**Clostridioides difficile CD630_21200, Probable nitronate monooxygenase**

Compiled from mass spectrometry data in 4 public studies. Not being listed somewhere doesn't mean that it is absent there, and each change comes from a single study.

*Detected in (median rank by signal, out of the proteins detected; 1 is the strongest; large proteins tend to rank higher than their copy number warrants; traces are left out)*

- cultured cells — rank 360 of 1600 (3 studies, 260 to 600)
- cultured cells (Clostridioides difficile with Agathobacter rectalis) — rank 750 of 1700 (1 study)

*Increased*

- spores of Clostridioides difficile 630 vs vegetative cells of Clostridioides difficile 630 grown in culture; spores vs vegetative cells: 3.8-fold (n=3)